Rattus norvegicus Anks4b Ankyrin repeat and sterile alpha motif domain containing 4B

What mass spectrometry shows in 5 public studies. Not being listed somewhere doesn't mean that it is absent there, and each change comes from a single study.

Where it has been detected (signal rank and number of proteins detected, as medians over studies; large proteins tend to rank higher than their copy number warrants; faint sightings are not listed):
urine  no. 730 of 1900 (1 study)
kidney tubules  no. 2000 of 5900 (1 study)
kidney  no. 2300 of 7300 (3 studies, 760 to 2400)
INS-1E cells  no. 5800 of 10000 (1 study)

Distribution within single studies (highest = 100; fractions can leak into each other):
fractions of INS-1E cells: cytoplasm 100, whole 36

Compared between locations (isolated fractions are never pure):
Rattus norvegicus INS-1E cells | cytoplasm vs total lysate | 2.2-fold higher (n=3)
Rattus norvegicus | tubules vs glomeruli, after ex vivo perifusion | 8.1-fold higher (n=3)
Rattus norvegicus | lung vs kidney | quantified only in kidney (n=4)
Rattus norvegicus | testis vs kidney | quantified only in kidney (n=4)